PF3D7_0307400 – ATP-dependent Clp protease proteolytic subunit, Plasmodium falciparum

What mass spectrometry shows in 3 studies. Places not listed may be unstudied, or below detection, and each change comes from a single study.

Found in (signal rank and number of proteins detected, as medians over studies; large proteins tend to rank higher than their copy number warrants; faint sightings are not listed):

  cultured cells	#2000 of 3800 (2 studies, 1600 to 2300)
  gametocytes	#2800 of 4300 (1 study)
  asexual blood stage (Plasmodium falciparum with Homo sapiens)	#3400 of 5900 (1 study)